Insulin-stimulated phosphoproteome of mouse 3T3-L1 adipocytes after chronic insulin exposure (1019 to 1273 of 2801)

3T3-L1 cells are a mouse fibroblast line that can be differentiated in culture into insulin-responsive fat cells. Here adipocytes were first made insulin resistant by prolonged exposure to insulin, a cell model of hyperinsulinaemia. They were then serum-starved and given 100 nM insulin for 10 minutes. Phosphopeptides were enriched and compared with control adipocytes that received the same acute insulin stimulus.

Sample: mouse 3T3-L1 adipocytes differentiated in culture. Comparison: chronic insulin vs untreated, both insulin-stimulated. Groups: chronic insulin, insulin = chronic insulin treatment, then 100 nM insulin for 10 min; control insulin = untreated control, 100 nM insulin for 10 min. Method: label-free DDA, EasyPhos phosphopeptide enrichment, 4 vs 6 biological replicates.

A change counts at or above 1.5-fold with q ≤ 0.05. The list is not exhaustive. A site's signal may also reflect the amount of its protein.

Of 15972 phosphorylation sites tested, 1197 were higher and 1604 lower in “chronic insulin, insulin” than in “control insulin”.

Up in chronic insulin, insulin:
- Irx3 S368 [P81067]  2×, 4/4 agree
- Ybx3 S359 [Q9JKB3]  2×, 3/3 agree
- Pxn T263 [Q8VI36]  2×, 4/4 agree
- Dclk1 S307 [Q9JLM8]  2×, 4/4 agree
- Akt1s1 T73 [Q9D1F4]  2×, 4/4 agree
- Fkbp1a T7 [P26883]  2×, 4/4 agree
- G3bp2 S225 [P97379]  2×, 4/4 agree
- Map1a S1606 [Q9QYR6]  2×, 4/4 agree
- Cobll1 S993 [Q3UMF0]  2×, 4/4 agree
- Pcm1 S1766 [Q9R0L6]  2×, 4/4 agree
- Tmpo S66 [Q61033]  2×, 4/4 agree
- Bud13 S297 [Q8R149]  2×, 4/4 agree
- Pcm1 S1769 [Q9R0L6]  2×, 4/4 agree
- Bcl9l S116 [Q67FY2]  2×, 4/4 agree
- Znf608 T480 [Q56A10]  2×, 4/4 agree
- Ybx3 T12 and/or T13 [Q9JKB3]  2×, 4/4 agree
- Tcf12 S79 [Q61286]  1.9×, 4/4 agree
- Cdc42bpb S1688 [Q7TT50]  1.9×, 4/4 agree
- Prrc2b S793 [Q7TPM1]  1.9×, 4/4 agree
- Ahnak S5099 [E9Q616]  1.9×, 4/4 agree
- Nolc1 T572 [E9Q5C9]  1.9×, 4/4 agree
- Plekho2 T233 [Q8K124]  1.9×, 3/3 agree
- Bnip3 S85 [O55003]  1.9×, 4/4 agree
- Szrd1 S39 [Q6NXN1]  1.9×, 4/4 agree
- Bcl7b S114 [Q921K9]  1.9×, 4/4 agree
- Pde4d S141 [Q01063]  1.9×, 3/3 agree
- Amotl2 S752 [Q8K371]  1.9×, 4/4 agree
- Jun S63 [P05627]  1.9×, 4/4 agree
- Sipa1l2 S1488 [Q80TE4]  1.9×, 4/4 agree
- Zfp91 S86 [Q62511]  1.9×, 4/4 agree
- Ulk1 T754 [O70405]  1.9×, 4/4 agree
- Tjp1 S912 [P39447]  1.9×, 4/4 agree
- Ess2 S394 and/or S398 [O70279]  1.9×, 4/4 agree
- Yap1 T104 [P46938]  1.9×, 4/4 agree
- Mif S91 [P34884]  1.9×, 4/4 agree
- Tjp2 S988 [Q9Z0U1]  1.9×, 4/4 agree
- Mef2d S231 [Q63943]  1.9×, 4/4 agree
- Cobll1 S300 [Q3UMF0]  1.9×, 4/4 agree
- Dnajc21 S283 [E9Q8D0]  1.9×, 4/4 agree
- Micall2 S766 [Q3TN34]  1.9×, 4/4 agree
- Map1a T2064 [Q9QYR6]  1.9×, 4/4 agree
- Map1a S2066 [Q9QYR6]  1.9×, 4/4 agree
- Spast S243 [Q9QYY8]  1.9×, 4/4 agree
- Tnks1bp1 S300 [P58871]  1.9×, 4/4 agree
- Nufip1 S390 [Q9QXX8]  1.9×, 4/4 agree
- Map4 S667 [P27546]  1.9×, 4/4 agree
- Txndc9 S221 and/or S223 [Q9CQ79]  1.9×, 4/4 agree
- Pdcd5 S119 [P56812]  1.9×, 4/4 agree
- Nav1 S394 [Q8CH77]  1.9×, 4/4 agree
- Tle3 T334 [Q08122]  1.9×, 4/4 agree
- Alkbh3 S28 [Q8K1E6]  1.9×, 4/4 agree
- Ktn1 S75 [Q61595]  1.9×, 4/4 agree
- Bud13 S135 [Q8R149]  1.9×, 4/4 agree
- Sp1 S2 [O89090]  1.9×, 4/4 agree
- Pcm1 S1185 [Q9R0L6]  1.9×, 4/4 agree
- Washc2 S388 [Q6PGL7]  1.9×, 4/4 agree
- Twist1 S68 [P26687]  1.9×, 4/4 agree
- Bin1 S298 [O08539]  1.9×, 4/4 agree
- Leo1 S151 and/or S154 [Q5XJE5]  1.9×, 4/4 agree
- Syap1 S245 [Q9D5V6]  1.9×, 3/3 agree
- Rtn4 S13 [Q99P72]  1.9×, 4/4 agree
- Junb T252 [P09450]  1.9×, 4/4 agree
- Tmpo S67 [Q61033]  1.9×, 4/4 agree
- Pxn S302 [Q8VI36]  1.9×, 3/3 agree
- Zc3h11a S312 [Q6NZF1]  1.9×, 4/4 agree
- Rcor2 S213 [Q8C796]  1.9×, 4/4 agree
- Coq9 S81 [Q8K1Z0]  1.9×, 4/4 agree
- Cd2bp2 S49 [Q9CWK3]  1.9×, 4/4 agree
- Dpf2 S142 [Q61103]  1.9×, 4/4 agree
- Baiap2 S455 [Q8BKX1]  1.9×, 4/4 agree
- Bnip3 S79 [O55003]  1.9×, 4/4 agree
- Bud13 S122 [Q8R149]  1.9×, 4/4 agree
- Map6 S632 [Q7TSJ2]  1.9×, 4/4 agree
- Bcl7b S122 [Q921K9]  1.9×, 4/4 agree
- Srrm2 S2656 [Q8BTI8]  1.9×, 4/4 agree
- Tacc2 S510 [Q9JJG0]  1.9×, 4/4 agree
- Eaf1 S165 [Q9D4C5]  1.9×, 4/4 agree
- Nufip2 S649 [Q5F2E7]  1.9×, 4/4 agree
- Tacc2 S514 [Q9JJG0]  1.9×, 4/4 agree
- Clasp1 S1088 [Q80TV8]  1.9×, 4/4 agree
- Ubr4 T2712 [A2AN08]  1.9×, 4/4 agree
- Prrc2c T2625 [Q3TLH4]  1.9×, 4/4 agree
- Sipa1l1 S1410 and/or S1412 [Q8C0T5]  1.9×, 4/4 agree
- Spp1 S231 [P10923]  1.9×, 4/4 agree
- Pkp2 S155 [Q9CQ73]  1.9×, 4/4 agree
- Bclaf1 S29 [Q8K019]  1.9×, 3/3 agree
- Bnip3 S88 [O55003]  1.9×, 4/4 agree
- Foxj3 S223 [Q8BUR3]  1.9×, 4/4 agree
- Tnks1bp1 S429 [P58871]  1.9×, 4/4 agree
- Macf1 S3085 [Q9QXZ0]  1.9×, 4/4 agree
- Errfi1 S249 [Q99JZ7]  1.9×, 3/3 agree
- Cdc42bpa S1708 [Q3UU96]  1.9×, 4/4 agree
- Bud13 S341 [Q8R149]  1.9×, 4/4 agree
- Cttnbp2nl S488 [Q99LJ0]  1.9×, 4/4 agree
- Spp1 S234 [P10923]  1.9×, 4/4 agree
- Ahnak S5303 [E9Q616]  1.9×, 4/4 agree
- Ptges3 S113 [Q9R0Q7]  1.9×, 4/4 agree
- Bcl7c S97 and/or S100 [O08664]  1.9×, 4/4 agree
- Tgoln1 S210 [Q62313]  1.9×, 4/4 agree
- Zcchc8 S601 [Q9CYA6]  1.9×, 4/4 agree
- Ahnak S893 [E9Q616]  1.9×, 4/4 agree
- Eps8 S658 [Q08509]  1.9×, 4/4 agree
- Prrc2a S363 [Q7TSC1]  1.9×, 4/4 agree
- Golga4 S26 and/or S27 [Q91VW5]  1.9×, 4/4 agree
- Palm S365 [Q9Z0P4]  1.9×, 4/4 agree
- Wnk4 S1052 [Q80UE6]  1.9×, 4/4 agree
- Spp1 S228 [P10923]  1.9×, 4/4 agree
- Osbp S377 [Q3B7Z2]  1.9×, 4/4 agree
- Bcl9l S88 [Q67FY2]  1.9×, 4/4 agree
- Cep350 S691 [E9Q309]  1.9×, 4/4 agree
- Map4 S785 [P27546]  1.9×, 4/4 agree
- Leo1 S631 [Q5XJE5]  1.9×, 4/4 agree
- Pkp2 S151 [Q9CQ73]  1.9×, 4/4 agree
- MGI:1916801 S176 [Q8C3W1]  1.9×, 4/4 agree
- Tmf1 S334 [B9EKI3]  1.9×, 4/4 agree
- Pcm1 S1729 [Q9R0L6]  1.9×, 4/4 agree
- Sh3bp5l S361 [Q99LH9]  1.9×, 4/4 agree
- Eef1b S106 [O70251]  1.9×, 4/4 agree
- Tjp2 S1136 [Q9Z0U1]  1.9×, 4/4 agree
- Pygo2 T301 [Q80V76]  1.9×, 4/4 agree
- Septin9 S30 [Q80UG5]  1.9×, 4/4 agree
- Lrrfip2 S111 [Q91WK0]  1.9×, 4/4 agree
- Col3a1 S1381 [P08121]  1.9×, 4/4 agree
- Errfi1 S251 [Q99JZ7]  1.9×, 4/4 agree
- Irf2bpl S526 [Q8K3X4]  1.9×, 4/4 agree
- Pvr S384 [Q8K094]  1.9×, 4/4 agree
- Casc3 S263 [Q8K3W3]  1.9×, 4/4 agree

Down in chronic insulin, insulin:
- Phf3 S658 [B2RQG2]  3.2×, 4/4 agree
- Acacb S1332 [E9Q4Z2]  3.2×, 4/4 agree
- Ube4b T30 [Q9ES00]  3.1×, 4/4 agree
- Urgcp S829 [Q5NCI0]  3.1×, 2/2 agree
- Dennd4c S987 [A6H8H2]  3.1×, 4/4 agree
- Bcl2l11 S73 [O54918]  3.1×, 4/4 agree
- Sash1 S487 [P59808]  3.1×, 2/2 agree
- Raf1 S29 [Q99N57]  3.1×, 3/3 agree
- Tor1aip1 S336 [Q921T2]  3.1×, 3/3 agree
- Fchsd2 S681 [Q3USJ8]  3.1×, 4/4 agree
- Ints3 S1040 [Q7TPD0]  3.1×, 3/3 agree
- Myof S174 [Q69ZN7]  3.1×, 2/2 agree
- Plekhm1 S466 [Q7TSI1]  3.1×, 4/4 agree
- Lipe S650 [P54310]  3.1×, 3/3 agree
- Ano8 S665 [Q6PB70]  3.1×, 2/2 agree
- Zfp36 S85 [P22893]  3.1×, 4/4 agree
- Tgoln2 T284 [Q62314]  3.1×, 3/3 agree
- Mtor S2481 [Q9JLN9]  3.1×, 3/3 agree
- Gigyf1 S28 [Q99MR1]  3.1×, 4/4 agree
- Rsbn1 T793 [Q80T69]  3.1×, 2/2 agree
- Zfp358 S556 [E9Q8M1]  3.1×, 4/4 agree
- Trpm7 S1502 [Q923J1]  3.1×, 4/4 agree
- Gorasp2 S418 [Q99JX3]  3.1×, 4/4 agree
- Acsl1 T672 [P41216]  3.1×, 2/2 agree
- Irs2 T311 [P81122]  3.1×, 4/4 agree
- Ddx17 S520 [Q501J6]  3.1×, 3/3 agree
- Cdk12 S290 [Q14AX6]  3.1×, 4/4 agree
- Akap12 T272 [Q9WTQ5]  3.1×, 4/4 agree
- Vps50 S496 [Q8CI71]  3.1×, 4/4 agree
- Brd8 T264 and/or S268 [Q8R3B7]  3.1×, 4/4 agree
- Nadk S64 [P58058]  3.1×, 4/4 agree
- Sh3pxd2a S1047 [O89032]  3×, 4/4 agree
- Secisbp2 S229 [Q3U1C4]  3×, 4/4 agree
- Irak2 S171 [Q8CFA1]  3×, 3/3 agree
- Ints3 S1033 [Q7TPD0]  3×, 3/3 agree
- Tbc1d4 S595 [Q8BYJ6]  3×, 4/4 agree
- Mapk1 Y185 [P63085]  3×, 4/4 agree
- Ralgapa2 S818 [A3KGS3]  3×, 3/3 agree
- Ints1 S1320 [Q6P4S8]  3×, 4/4 agree
- Ubap1 S146 [Q8BH48]  3×, 4/4 agree
- Mtor T2474 [Q9JLN9]  3×, 4/4 agree
- Sash1 S94 [P59808]  3×, 3/3 agree
- Stim1 S519 [P70302]  3×, 4/4 agree
- Ripk1 S415 [Q60855]  3×, 3/3 agree
- Bmi1 S314 [P25916]  3×, 4/4 agree
- Prkag2 S135 [Q91WG5]  3×, 2/2 agree
- Jade1 S735 [Q6ZPI0]  3×, 2/2 agree
- Mtor S2478 [Q9JLN9]  3×, 4/4 agree
- Adgra2 S973 [Q91ZV8]  3×, 4/4 agree
- Sh3pxd2a S721 [O89032]  3×, 4/4 agree
- Nfia S356 [Q02780]  3×, 3/3 agree
- Pde3b S421 [Q61409]  3×, 4/4 agree
- Cic S1644 [Q924A2]  3×, 2/2 agree
- Prpf38a S260 and/or S262 [Q4FK66]  3×, 3/3 agree
- Plin1 S425 [Q8CGN5]  3×, 4/4 agree
- Tns1 S1118 [E9Q0S6]  3×, 4/4 agree
- Pnn S66 [O35691]  3×, 4/4 agree
- Cfdp1 S203 [O88271]  3×, 2/2 agree
- Lipe S651 [P54310]  3×, 4/4 agree
- Sh2d3c S435 [Q9QZS8]  3×, 2/2 agree
- Prp4k S132 [Q61136]  3×, 3/3 agree
- Ahctf1 S1507 [Q8CJF7]  3×, 3/3 agree
- Pi4k2a S51 [Q2TBE6]  3×, 4/4 agree
- Hivep2 S620 [Q3UHF7]  3×, 3/3 agree
- Prkag2 S65 [Q91WG5]  3×, 4/4 agree
- Huwe1 S3922 and/or T3927 [Q7TMY8]  3×, 4/4 agree
- Ralgapa2 S982 [A3KGS3]  3×, 2/2 agree
- Vapb S144 [Q9QY76]  3×, 3/3 agree
- Cdc42bpa S1616 [Q3UU96]  3×, 4/4 agree
- Pdcd4 S76 [Q61823]  3×, 4/4 agree
- Epb41l1 T475 [Q9Z2H5]  3×, 3/3 agree
- Znf106 S876 [O88466]  2.9×, 2/2 agree
- Ehbp1l1 S1383 [Q99MS7]  2.9×, 4/4 agree
- Cobll1 S770 [Q3UMF0]  2.9×, 4/4 agree
- Tead3 S148 [P70210]  2.9×, 4/4 agree
- Irs2 S315 [P81122]  2.9×, 4/4 agree
- Rad23b T159 [P54728]  2.9×, 4/4 agree
- H1-2 S36 [P15864]  2.9×, 4/4 agree
- Rer1 S100 [Q9CQU3]  2.9×, 3/3 agree
- Gtpbp1 S25 [O08582]  2.9×, 4/4 agree
- Tlr9 S423 [Q9EQU3]  2.9×, 4/4 agree
- Xpc S347 [P51612]  2.9×, 2/2 agree
- Fam8a1 S45 [Q3URQ4]  2.9×, 4/4 agree
- Gatad2b S339 [Q8VHR5]  2.9×, 4/4 agree
- Srpk2 S490 [O54781]  2.9×, 3/3 agree
- Arhgef12 S1176 [Q8R4H2]  2.9×, 4/4 agree
- Ncor2 S1579 [Q9WU42]  2.9×, 4/4 agree
- Yju2b S300 [Q9D516]  2.9×, 4/4 agree
- Pde3b S296 [Q61409]  2.9×, 4/4 agree
- Zbtb16 T282 [Q3UQ17]  2.9×, 2/2 agree
- Rps6ka3 T365 [P18654]  2.9×, 4/4 agree
- Arfgef2 S1520 [A2A5R2]  2.9×, 4/4 agree
- Kif13b S1512 [A0A286YCV9]  2.9×, 4/4 agree
- Ppp2r5a S38 [Q6PD03]  2.9×, 4/4 agree
- Tnks1bp1 S1022 [P58871]  2.9×, 4/4 agree
- Morc3 S563 [F7BJB9]  2.9×, 4/4 agree
- Fbxo42 S365 [Q6PDJ6]  2.9×, 4/4 agree
- Map4k2 S367 [Q61161]  2.9×, 2/2 agree
- Rad23b T155 [P54728]  2.9×, 4/4 agree
- Zfp619 S313 [G3X9T2]  2.9×, 4/4 agree
- Sh3bp4 S44 [Q921I6]  2.8×, 3/3 agree
- Egfr T695 [Q01279]  2.8×, 4/4 agree
- Ankrd11 S1799 [E9Q4F7]  2.8×, 2/2 agree
- Mylk S1795 [Q6PDN3]  2.8×, 4/4 agree
- Tom1 S376 [O88746]  2.8×, 4/4 agree
- Rreb1 S1179 [Q3UH06]  2.8×, 2/2 agree
- Zc3hc1 S408 [Q80YV2]  2.8×, 4/4 agree
- Mapk6 S189 [Q61532]  2.8×, 2/2 agree
- Esyt2 S660 [Q3TZZ7]  2.8×, 4/4 agree
- Apbb2 T339 [Q9DBR4]  2.8×, 3/3 agree
- Dclk1 S358 [Q9JLM8]  2.8×, 4/4 agree
- Rlim S163 [Q9WTV7]  2.8×, 4/4 agree
- Atg2b S1741 [Q80XK6]  2.8×, 4/4 agree
- Pbrm1 S16 [Q8BSQ9]  2.8×, 3/3 agree
- Dab2ip S702 [Q3UHC7]  2.8×, 4/4 agree
- Pde3b S550 [Q61409]  2.8×, 3/3 agree
- Plekhg3 S1291 [Q4VAC9]  2.8×, 4/4 agree
- Mast3 S168 [Q3U214]  2.8×, 4/4 agree
- Ubxn1 S199 [Q922Y1]  2.8×, 4/4 agree
- Dtx2 Y224 [Q8R3P2]  2.8×, 4/4 agree
- Pkn2 S582 [Q8BWW9]  2.8×, 4/4 agree
- Anapc1 S688 [P53995]  2.8×, 4/4 agree
- Nup155 S994 [Q99P88]  2.8×, 3/3 agree
- Tns1 S545 [E9Q0S6]  2.8×, 4/4 agree
- Phf8 S984 [Q80TJ7]  2.8×, 4/4 agree
- Ahdc1 S1498 and/or T1502 [Q6PAL7]  2.8×, 4/4 agree
- Syde2 S1203 [E9PUP1]  2.8×, 4/4 agree
- Hirip3 S85 [Q8BLH7]  2.8×, 3/3 agree